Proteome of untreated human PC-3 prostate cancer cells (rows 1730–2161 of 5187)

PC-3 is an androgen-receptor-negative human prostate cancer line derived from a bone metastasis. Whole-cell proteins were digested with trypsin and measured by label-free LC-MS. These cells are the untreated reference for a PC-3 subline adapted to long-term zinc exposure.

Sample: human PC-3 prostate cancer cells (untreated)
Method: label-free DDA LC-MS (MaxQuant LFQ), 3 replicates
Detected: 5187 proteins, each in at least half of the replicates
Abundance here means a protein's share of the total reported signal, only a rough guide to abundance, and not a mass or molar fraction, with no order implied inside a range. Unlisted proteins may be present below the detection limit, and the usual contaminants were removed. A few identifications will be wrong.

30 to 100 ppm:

| gene name | name |
| --- | --- |
| AARS2 | Alanine--tRNA ligase, mitochondrial |
| AASDHPPT | L-aminoadipate-semialdehyde dehydrogenase-phosphopantetheinyl transferase |
| ABCB7 | Iron-sulfur clusters transporter ABCB7, mitochondrial |
| ABHD11 | sn-1-specific diacylglycerol lipase ABHD11 |
| ABI1 | Abl interactor 1 |
| ACAA2 | 3-ketoacyl-CoA thiolase, mitochondrial |
| ACADSB | Short/branched chain specific acyl-CoA dehydrogenase, mitochondrial |
| ACSS2 | Acetyl-coenzyme A synthetase, cytoplasmic |
| ADGRE5 | Adhesion G protein-coupled receptor E5 |
| ADI1 | Acireductone dioxygenase |
| ADNP | Activity-dependent neuroprotector homeobox protein |
| ADO | 2-aminoethanethiol dioxygenase |
| ADPRS | ADP-ribosylhydrolase ARH3 |
| AGFG1 | Arf-GAP domain and FG repeat-containing protein 1 |
| AGO2 | Protein argonaute-2 |
| ALCAM | CD166 antigen |
| AP2S1 | AP-2 complex subunit sigma |
| AP3M1 | AP-3 complex subunit mu-1 |
| AQR | RNA helicase aquarius |
| ARFGAP1 | ADP-ribosylation factor GTPase-activating protein 1 |
| ARFGAP2 | ADP-ribosylation factor GTPase-activating protein 2 |
| ARHGEF2 | Rho guanine nucleotide exchange factor 2 |
| ARL6IP5 | PRA1 family protein 3 |
| ARL8B | ADP-ribosylation factor-like protein 8B |
| ARPC1B | Actin-related protein 2/3 complex subunit 1B |
| ARPC5L | Actin-related protein 2/3 complex subunit 5-like protein |
| ASAH1 | Acid ceramidase |
| ATG7 | Ubiquitin-like modifier-activating enzyme ATG7 |
| ATOX1 | Copper transport protein ATOX1 |
| ATP5ME | ATP synthase F(0) complex subunit e, mitochondrial |
| ATP5PF | ATP synthase peripheral stalk subunit F6, mitochondrial |
| ATP6AP2 | Renin receptor |
| ATP6V1E1 | V-type proton ATPase subunit E 1 |
| ATP6V1H | V-type proton ATPase subunit H |
| ATXN2 | Ataxin-2 |
| B2M | Beta-2-microglobulin |
| BAG2 | BAG family molecular chaperone regulator 2 |
| BCAS2 | Pre-mRNA-splicing factor SPF27 |
| BCAT2 | Branched-chain-amino-acid aminotransferase, mitochondrial |
| BCCIP | BRCA2 and CDKN1A-interacting protein |
| BIRC6 | Dual E2 ubiquitin-conjugating enzyme/E3 ubiquitin-protein ligase BIRC6 |
| BOLA2 | BolA-like protein 2 |
| BOP1 | Ribosome biogenesis protein BOP1 |
| BRD4 | Bromodomain-containing protein 4 |
| BTF3 | Transcription factor BTF3 |
| CAMSAP1 | Calmodulin-regulated spectrin-associated protein 1 |
| CAP2 | Adenylyl cyclase-associated protein 2 |
| CARHSP1 | Calcium-regulated heat-stable protein 1 |
| CBR3 | Carbonyl reductase [NADPH] 3 |
| CBX1 | Chromobox protein homolog 1 |
| CBX5 | Chromobox protein homolog 5 |
| CC2D1A | Coiled-coil and C2 domain-containing protein 1A |
| CCDC50 | Coiled-coil domain-containing protein 50 |
| CDC42BPB | Serine/threonine-protein kinase MRCK beta |
| CDK5 | Cyclin-dependent kinase 5 |
| CDK5RAP3 | CDK5 regulatory subunit-associated protein 3 |
| CEBPZ | CCAAT/enhancer-binding protein zeta |
| CHERP | Calcium homeostasis endoplasmic reticulum protein |
| CHID1 | Chitinase domain-containing protein 1 |
| CHMP2B | Charged multivesicular body protein 2b |
| CISD2 | CDGSH iron-sulfur domain-containing protein 2 |
| CLPP | ATP-dependent Clp protease proteolytic subunit, mitochondrial |
| CLPTM1 | Putative lipid scramblase CLPTM1 |
| CLPX | ATP-dependent clpX-like chaperone, mitochondrial |
| CLUH | Clustered mitochondria protein homolog |
| COASY | Bifunctional coenzyme A synthase |
| COMT | Catechol O-methyltransferase |
| COX6A1 | Cytochrome c oxidase subunit 6A1, mitochondrial |
| CPSF1 | Cleavage and polyadenylation specificity factor subunit 1 |
| CPSF2 | Cleavage and polyadenylation specificity factor subunit 2 |
| CPSF7 | Cleavage and polyadenylation specificity factor subunit 7 |
| CRK | Adapter molecule crk |
| CSK | Tyrosine-protein kinase CSK |
| CSTF1 | Cleavage stimulation factor subunit 1 |
| CSTF2 | Cleavage stimulation factor subunit 2 |
| CSTF2T | Cleavage stimulation factor subunit 2 tau variant |
| CSTF3 | Cleavage stimulation factor subunit 3 |
| CTBP1 | C-terminal-binding protein 1 |
| CTNNBL1 | Beta-catenin-like protein 1 |
| CTSA | Lysosomal protective protein |
| CTSC | Dipeptidyl peptidase 1 |
| CTSZ | Cathepsin Z |
| CUL3 | Cullin-3 |
| CYB5A | Cytochrome b5 |
| CYP51A1 | Lanosterol 14-alpha demethylase |
| DCTPP1 | dCTP pyrophosphatase 1 |
| DDRGK1 | DDRGK domain-containing protein 1 |
| DDX47 | Probable ATP-dependent RNA helicase DDX47 |
| DERL1 | Derlin-1 |
| DFFA | DNA fragmentation factor subunit alpha |
| DHPS | Deoxyhypusine synthase |
| DIP2B | Disco-interacting protein 2 homolog B |
| DNAAF5 | Dynein axonemal assembly factor 5 |
| DNAJC10 | DnaJ homolog subfamily C member 10 |
| DNPH1 | 5-hydroxymethyl-dUMP N-hydrolase |
| DOCK7 | Dedicator of cytokinesis protein 7 |
| DPM1 | Dolichol-phosphate mannosyltransferase subunit 1 |
| DUT | Deoxyuridine 5'-triphosphate nucleotidohydrolase, mitochondrial |
| EBP | 3-beta-hydroxysteroid-Delta(8),Delta(7)-isomerase |
| EDF1 | Endothelial differentiation-related factor 1 |
| EFL1 | Elongation factor-like GTPase 1 |
| EHHADH | Peroxisomal bifunctional enzyme |
| EIF2B1 | Translation initiation factor eIF2B subunit alpha |
| EIF2B2 | Translation initiation factor eIF2B subunit beta |
| EIF2D | Eukaryotic translation initiation factor 2D |
| EIF4E2 | Eukaryotic translation initiation factor 4E type 2 |
| ELAC2 | Zinc phosphodiesterase ELAC protein 2 |
| ELOC | Elongin-C |
| EMC2 | ER membrane protein complex subunit 2 |
| EMG1 | Ribosomal RNA small subunit methyltransferase NEP1 |
| EML4 | Echinoderm microtubule-associated protein-like 4 |
| EPPK1 | Epiplakin |
| EPS15 | Epidermal growth factor receptor substrate 15 |
| EPS15L1 | Epidermal growth factor receptor substrate 15-like 1 |
| EPS8L2 | Epidermal growth factor receptor kinase substrate 8-like protein 2 |
| ERGIC3 | Endoplasmic reticulum-Golgi intermediate compartment protein 3 |
| EXD2 | Exonuclease 3'-5' domain-containing protein 2 |
| EXOC2 | Exocyst complex component 2 |
| EXOC7 | Exocyst complex component 7 |
| EXOSC10 | Exosome complex component 10 |
| FAM114A1 | Protein NOXP20 |
| FAM83H | Protein FAM83H |
| FAM91A1 | Protein FAM91A1 |
| FHL2 | Four and a half LIM domains protein 2 |
| FIP1L1 | Pre-mRNA 3'-end-processing factor FIP1 |
| FKBP10 | Peptidyl-prolyl cis-trans isomerase FKBP10 |
| FN3KRP | Ketosamine-3-kinase |
| FXR2 | RNA-binding protein FXR2 |
| GABARAPL2 | Gamma-aminobutyric acid receptor-associated protein-like 2 |
| GALE | UDP-glucose 4-epimerase |
| GAN | Gigaxonin |
| GAPVD1 | GTPase-activating protein and VPS9 domain-containing protein 1 |
| GAR1 | H/ACA ribonucleoprotein complex subunit 1 |
| GATAD2B | Transcriptional repressor p66-beta |
| GCDH | Glutaryl-CoA dehydrogenase, mitochondrial |
| GCLC | Glutamate--cysteine ligase catalytic subunit |
| GDAP1 | Ganglioside-induced differentiation-associated protein 1 |
| GET4 | Golgi to ER traffic protein 4 homolog |
| GFM2 | Ribosome-releasing factor 2, mitochondrial |
| GGCT | Gamma-glutamylcyclotransferase |
| GHITM | Growth hormone-inducible transmembrane protein |
| GIGYF2 | GRB10-interacting GYF protein 2 |
| GLG1 | Golgi apparatus protein 1 |
| GLUL | Glutamine synthetase |
| GMDS | GDP-mannose 4,6 dehydratase |
| GNA13 | Guanine nucleotide-binding protein subunit alpha-13 |
| GNG12 | Guanine nucleotide-binding protein G(I)/G(S)/G(O) subunit gamma-12 |
| GNL1 | Guanine nucleotide-binding protein-like 1 |
| GOLGA2 | Golgin subfamily A member 2 |
| GPHN | Gephyrin |
| GPKOW | G-patch domain and KOW motifs-containing protein |
| GTF2F1 | General transcription factor IIF subunit 1 |
| GTF3C1 | General transcription factor 3C polypeptide 1 |
| GTF3C4 | General transcription factor 3C polypeptide 4 |
| GTPBP1 | GTP-binding protein 1 |
| GYS1 | Glycogen [starch] synthase, muscle |
| HCCS | Holocytochrome c-type synthase |
| HDHD3 | Haloacid dehalogenase-like hydrolase domain-containing protein 3 |
| HDHD5 | Haloacid dehalogenase-like hydrolase domain-containing 5 |
| HEBP1 | Heme-binding protein 1 |
| HGH1 | Protein HGH1 homolog |
| HINT2 | Adenosine 5'-monophosphoramidase HINT2 |
| HM13 | Signal peptide peptidase |
| HMGN3 | High mobility group nucleosome-binding domain-containing protein 3 |
| HMOX2 | Heme oxygenase 2 |
| HSP90AB4P | Putative heat shock protein HSP 90-beta 4 |
| IK | Protein Red |
| IKBIP | Inhibitor of nuclear factor kappa-B kinase-interacting protein |
| IL18 | Interleukin-18 |
| ILVBL | 2-hydroxyacyl-CoA lyase 2 |
| INTS1 | Integrator complex subunit 1 |
| ISOC2 | Isochorismatase domain-containing protein 2 |
| KDM1A | Lysine-specific histone demethylase 1A |
| KIF1C | Kinesin-like protein KIF1C |
| KIFBP | KIF-binding protein |
| KRI1 | Protein KRI1 homolog |
| L3HYPDH | Trans-3-hydroxy-L-proline dehydratase |
| LNPEP | Leucyl-cystinyl aminopeptidase |
| LSM3 | U6 snRNA-associated Sm-like protein LSm3 |
| LSM8 | U6 snRNA-associated Sm-like protein LSm8 |
| LSS | Lanosterol synthase |
| LYPLAL1 | Lysophospholipase-like protein 1 |
| MAP4K4 | Mitogen-activated protein kinase kinase kinase kinase 4 |
| MBOAT7 | Membrane-bound acylglycerophosphatidylinositol O-acyltransferase MBOAT7 |
| MCAM | Cell surface glycoprotein MUC18 |
| MCCC2 | Methylcrotonoyl-CoA carboxylase beta chain, mitochondrial |
| MDC1 | Mediator of DNA damage checkpoint protein 1 |
| MGST1 | Microsomal glutathione S-transferase 1 |
| MISP | Mitotic interactor and substrate of PLK1 |
| MMS19 | MMS19 nucleotide excision repair protein homolog |
| MON2 | Protein MON2 homolog |
| MOV10 | Helicase MOV-10 |
| MPDU1 | Mannose-P-dolichol utilization defect 1 protein |
| MPHOSPH10 | U3 small nucleolar ribonucleoprotein protein MPP10 |
| MPST | 3-mercaptopyruvate sulfurtransferase |
| MRE11 | Double-strand break repair protein MRE11 |
| MRPL15 | Large ribosomal subunit protein uL15m |
| MRPL37 | Large ribosomal subunit protein mL37 |
| MRPL39 | Large ribosomal subunit protein mL39 |
| MRPL4 | Large ribosomal subunit protein uL4m |
| MRPL46 | Large ribosomal subunit protein mL46 |
| MRPL53 | Large ribosomal subunit protein mL53 |
| MRPL9 | Large ribosomal subunit protein bL9m |
| MRPS34 | Small ribosomal subunit protein mS34 |
| MRPS35 | Small ribosomal subunit protein mS35 |
| MRPS5 | Small ribosomal subunit protein uS5m |
| MRPS7 | Small ribosomal subunit protein uS7m |
| MRPS9 | Small ribosomal subunit protein uS9m |
| MSI2 | RNA-binding protein Musashi homolog 2 |
| MTA1 | Metastasis-associated protein MTA1 |
| MTHFD1L | Monofunctional C1-tetrahydrofolate synthase, mitochondrial |
| MTOR | Serine/threonine-protein kinase mTOR |
| MTX1 | Metaxin-1 |
| MTX2 | Metaxin-2 |
| MYCBP | c-Myc-binding protein |
| MYH14 | Myosin-14 |
| MYO1D | Unconventional myosin-Id |
| NAA25 | N-alpha-acetyltransferase 25, NatB auxiliary subunit |
| NAE1 | NEDD8-activating enzyme E1 regulatory subunit |
| NAPG | Gamma-soluble NSF attachment protein |
| NCAPG | Condensin complex subunit 3 |
| NCOR2 | Nuclear receptor corepressor 2 |
| NDRG3 | Protein NDRG3 |
| NDUFA5 | NADH dehydrogenase [ubiquinone] 1 alpha subcomplex subunit 5 |
| NEDD8-MDP1 | Magnesium-dependent phosphatase 1 |
| NEK9 | Serine/threonine-protein kinase Nek9 |
| NENF | Neudesin |
| NFKB2 | Nuclear factor NF-kappa-B p100 subunit |
| NFS1 | Cysteine desulfurase |
| NHERF1 | Na(+)/H(+) exchange regulatory cofactor NHE-RF1 |
| NIF3L1 | NIF3-like protein 1 |
| NIFK | MKI67 FHA domain-interacting nucleolar phosphoprotein |
| NIP7 | 60S ribosome subunit biogenesis protein NIP7 homolog |
| NIPSNAP3A | Protein NipSnap homolog 3A |
| NKRF | NF-kappa-B-repressing factor |
| NME3 | Nucleoside diphosphate kinase 3 |
| NOC2L | Nucleolar complex protein 2 homolog |
| NOL11 | Nucleolar protein 11 |
| NOL7 | U3 small nucleolar RNA-associated protein NOL7 |
| NOP14 | Nucleolar protein 14 |
| NOP16 | Nucleolar protein 16 |
| NT5E | 5'-nucleotidase |
| NUP188 | Nucleoporin NUP188 |
| NUP35 | Nucleoporin NUP35 |
| NUP62 | Nuclear pore glycoprotein p62 |
| NUP85 | Nuclear pore complex protein Nup85 |
| NXF1 | Nuclear RNA export factor 1 |
| OAS3 | 2'-5'-oligoadenylate synthase 3 |
| OCIAD2 | OCIA domain-containing protein 2 |
| OCRL | Inositol polyphosphate 5-phosphatase OCRL |
| ODR4 | Protein odr-4 homolog |
| OGT | UDP-N-acetylglucosamine--peptide N-acetylglucosaminyltransferase 110 kDa subunit |
| OSBPL8 | Oxysterol-binding protein-related protein 8 |
| OSGEP | tRNA N6-adenosine threonylcarbamoyltransferase |
| OTUD4 | OTU domain-containing protein 4 |
| OXCT1 | Succinyl-CoA:3-ketoacid coenzyme A transferase 1, mitochondrial |
| P3H1 | Prolyl 3-hydroxylase 1 |
| PALM2AKAP2 | PALM2-AKAP2 fusion protein |
| PC | Pyruvate carboxylase, mitochondrial |
| PCYT1A | Choline-phosphate cytidylyltransferase A |
| PDCD4 | Programmed cell death protein 4 |
| PDHX | Pyruvate dehydrogenase protein X component, mitochondrial |
| PEF1 | Peflin |
| PEX19/DCAF8 | Peroxisomal biogenesis factor 19 |
| PFDN4 | Prefoldin subunit 4 |
| PHF6 | PHD finger protein 6 |
| PHIP | PH-interacting protein |
| PI4K2A | Phosphatidylinositol 4-kinase type 2-alpha |
| PIGT | GPI-anchor transamidase component PIGT |
| PIP4K2C | Phosphatidylinositol 5-phosphate 4-kinase type-2 gamma |
| PITPNA | Phosphatidylinositol transfer protein alpha isoform |
| PLAA | Phospholipase A-2-activating protein |
| PLAT | Tissue-type plasminogen activator |
| PLCG1 | 1-phosphatidylinositol 4,5-bisphosphate phosphodiesterase gamma-1 |
| PNKP | Bifunctional polynucleotide phosphatase/kinase |
| POGZ | Pogo transposable element with ZNF domain |
| POLDIP2 | Polymerase delta-interacting protein 2 |
| POLR1A | DNA-directed RNA polymerase I subunit RPA1 |
| POLR1C | DNA-directed RNA polymerases I and III subunit RPAC1 |
| POLR2A | DNA-directed RNA polymerase II subunit RPB1 |
| POLR2E | DNA-directed RNA polymerases I, II, and III subunit RPABC1 |
| POLR2H | DNA-directed RNA polymerases I, II, and III subunit RPABC3 |
| PON2 | Serum paraoxonase/arylesterase 2 |
| POR | NADPH--cytochrome P450 reductase |
| PPCS | Phosphopantothenate--cysteine ligase |
| PPFIBP1 | Liprin-beta-1 |
| PPID | Peptidyl-prolyl cis-trans isomerase D |
| PPIL1 | Peptidyl-prolyl cis-trans isomerase-like 1 |
| PPM1A | Protein phosphatase 1A |
| PPM1B | Protein phosphatase 1B |
| PPP1CC | Serine/threonine-protein phosphatase PP1-gamma catalytic subunit |
| PPP1R18 | Phostensin |
| PPP1R7 | Protein phosphatase 1 regulatory subunit 7 |
| PPP1R8 | Nuclear inhibitor of protein phosphatase 1 |
| PPP4R1 | Serine/threonine-protein phosphatase 4 regulatory subunit 1 |
| PPP6C | Serine/threonine-protein phosphatase 6 catalytic subunit |
| PRKAG1 | 5'-AMP-activated protein kinase subunit gamma-1 |
| PRP4K | Serine/threonine-protein kinase PRP4 homolog |
| PRPSAP2 | Phosphoribosyl pyrophosphate synthase-associated protein 2 |
| PRRC1 | Protein PRRC1 |
| PSMD9 | 26S proteasome non-ATPase regulatory subunit 9 |
| PTMS | Parathymosin |
| PTRHD1 | Putative peptidyl-tRNA hydrolase PTRHD1 |
| PUM3 | Pumilio homolog 3 |
| PURB | Transcriptional regulator protein Pur-beta |
| PUS1 | Pseudouridylate synthase 1 homolog |
| PYCR3 | Pyrroline-5-carboxylate reductase 3 |
| PYM1 | Partner of Y14 and mago |
| RAB13 | Ras-related protein Rab-13 |
| RAB18 | Ras-related protein Rab-18 |
| RAB5A | Ras-related protein Rab-5A |
| RAC2 | Ras-related C3 botulinum toxin substrate 2 |
| RAD23A | UV excision repair protein RAD23 homolog A |
| RAD50 | DNA repair protein RAD50 |
| RALB | Ras-related protein Ral-B |
| RAP1GDS1 | Rap1 GTPase-GDP dissociation stimulator 1 |
| RASA1 | Ras GTPase-activating protein 1 |
| RBBP9 | Serine hydrolase RBBP9 |
| RBL1 | Retinoblastoma-like protein 1 |
| RBM15 | RNA-binding protein 15 |
| RCN2 | Reticulocalbin-2 |
| REEP5 | Receptor expression-enhancing protein 5 |
| RELA | Transcription factor p65 |
| RFC2 | Replication factor C subunit 2 |
| RFC5 | Replication factor C subunit 5 |
| RHOG | Rho-related GTP-binding protein RhoG |
| RIDA | 2-iminobutanoate/2-iminopropanoate deaminase |
| RMDN3 | Regulator of microtubule dynamics protein 3 |
| RNMT | mRNA cap guanine-N(7) methyltransferase |
| RNPS1 | RNA-binding protein with serine-rich domain 1 |
| RPL37A | Large ribosomal subunit protein eL43 |
| RRM1 | Ribonucleoside-diphosphate reductase large subunit |
| RRP1 | Ribosomal RNA processing protein 1 homolog A |
| RRP15 | RRP15-like protein |
| RTF1 | RNA polymerase-associated protein RTF1 homolog |
| RTTN | Rotatin |
| SCAMP2 | Secretory carrier-associated membrane protein 2 |
| SCYL1 | N-terminal kinase-like protein |
| SDAD1 | Protein SDA1 homolog |
| SEC24B | Protein transport protein Sec24B |
| SEH1L | Nucleoporin SEH1 |
| SF3B4 | Splicing factor 3B subunit 4 |
| SF3B5 | Splicing factor 3B subunit 5 |
| SH3BGRL | Adapter SH3BGRL |
| SH3GL1 | Endophilin-A2 |
| SH3GLB1 | Endophilin-B1 |
| SIN3A | Paired amphipathic helix protein Sin3a |
| SKIC2 | Superkiller complex protein 2 |
| SKIC3 | Superkiller complex protein 3 |
| SKIC8 | Superkiller complex protein 8 |
| SLC12A2 | Solute carrier family 12 member 2 |
| SLC25A4 | ADP/ATP translocase 1 |
| SMARCA1 | SWI/SNF-related matrix-associated actin-dependent regulator of chromatin subfamily A member 1 |
| SMARCD2 | SWI/SNF-related matrix-associated actin-dependent regulator of chromatin subfamily D member 2 |
| SNRPB2 | U2 small nuclear ribonucleoprotein B'' |
| SNRPG/SNRPGP15 | Small nuclear ribonucleoprotein G |
| SNTB2 | Beta-2-syntrophin |
| SNX12 | Sorting nexin-12 |
| SNX27 | Sorting nexin-27 |
| SPATS2L | SPATS2-like protein |
| SPRYD4 | SPRY domain-containing protein 4 |
| SPTBN2 | Spectrin beta chain, non-erythrocytic 2 |
| SRPK1 | SRSF protein kinase 1 |
| SRSF11 | Serine/arginine-rich splicing factor 11 |
| STAG2 | Cohesin subunit SA-2 |
| STAU2 | Double-stranded RNA-binding protein Staufen homolog 2 |
| SYPL1 | Synaptophysin-like protein 1 |
| TACO1 | Translational activator of cytochrome c oxidase 1 |
| TATDN1 | Deoxyribonuclease TATDN1 |
| TBC1D5 | TBC1 domain family member 5 |
| TBCB | Tubulin-folding cofactor B |
| TCEA1 | Transcription elongation factor A protein 1 |
| TCEAL3/TCEAL5/TCEAL6 | Transcription elongation factor A protein-like 3 |
| TCIRG1 | V-type proton ATPase 116 kDa subunit a 3 |
| TEX10 | Testis-expressed protein 10 |
| TGOLN2 | Trans-Golgi network integral membrane protein 2 |
| THEM6 | Protein THEM6 |
| THOC2 | THO complex subunit 2 |
| THOP1 | Thimet oligopeptidase |
| TIMM9 | Mitochondrial import inner membrane translocase subunit Tim9 |
| TJP2 | Tight junction protein 2 |
| TM9SF3 | Transmembrane 9 superfamily member 3 |
| TMA7/TMA7B | Translation machinery-associated protein 7 |
| TMED2 | Transmembrane emp24 domain-containing protein 2 |
| TMEM41B | Transmembrane protein 41B |
| TMSB10 | Thymosin beta-10 |
| TOP2A | DNA topoisomerase 2-alpha |
| TOR1AIP1 | Torsin-1A-interacting protein 1 |
| TP53I3 | Quinone oxidoreductase PIG3 |
| TP53RK | EKC/KEOPS complex subunit TP53RK |
| TPMT | Thiopurine S-methyltransferase |
| TRIP10 | Cdc42-interacting protein 4 |
| TRIP12 | E3 ubiquitin-protein ligase TRIP12 |
| TRIR | Telomerase RNA component interacting RNase |
| TRMT5 | tRNA (guanine(37)-N(1))-methyltransferase |
| TRMT61A | tRNA (adenine(58)-N(1))-methyltransferase catalytic subunit TRMT61A |
| TSFM | Elongation factor Ts, mitochondrial |
| TSR1 | Pre-rRNA-processing protein TSR1 homolog |
| TUBB2B | Tubulin beta-2B chain |
| TUBGCP2 | Gamma-tubulin complex component 2 |
| TXLNA | Alpha-taxilin |
| TXNDC12 | Thioredoxin domain-containing protein 12 |
| U2AF1 | Splicing factor U2AF 35 kDa subunit |
| UBA3 | NEDD8-activating enzyme E1 catalytic subunit |
| UBE3C | Ubiquitin-protein ligase E3C |
| UBE4A | Ubiquitin conjugation factor E4 A |
| UBLCP1 | Ubiquitin-like domain-containing CTD phosphatase 1 |
| UBR5 | E3 ubiquitin-protein ligase UBR5 |
| UBXN7 | UBX domain-containing protein 7 |
| UFC1 | Ubiquitin-fold modifier-conjugating enzyme 1 |
| UFM1 | Ubiquitin-fold modifier 1 |
| UQCRFS1/UQCRFS1P1 | Cytochrome b-c1 complex subunit Rieske, mitochondrial |
| UQCRH | Cytochrome b-c1 complex subunit 6, mitochondrial |
| USP15 | Ubiquitin carboxyl-terminal hydrolase 15 |
| UTP3 | Something about silencing protein 10 |
| UTP4 | U3 small nucleolar RNA-associated protein 4 homolog |
| VCPIP1 | Deubiquitinating protein VCPIP1 |
| VTA1 | Vacuolar protein sorting-associated protein VTA1 homolog |
| WASHC4 | WASH complex subunit 4 |
| WBP11 | WW domain-binding protein 11 |
| WBP2 | WW domain-binding protein 2 |
| WDR12 | Ribosome biogenesis protein WDR12 |
| WDR18 | WD repeat-containing protein 18 |
| WDR75 | WD repeat-containing protein 75 |
| YAP1 | Transcriptional coactivator YAP1 |
| YARS2 | Tyrosine--tRNA ligase, mitochondrial |
| YTHDF2 | YTH domain-containing family protein 2 |
| YTHDF3 | YTH domain-containing family protein 3 |
| ZC3H15 | Zinc finger CCCH domain-containing protein 15 |
| ZNF326 | DBIRD complex subunit ZNF326 |
| ZNRD2 | Protein ZNRD2 |
| ZPR1 | Zinc finger protein ZPR1 |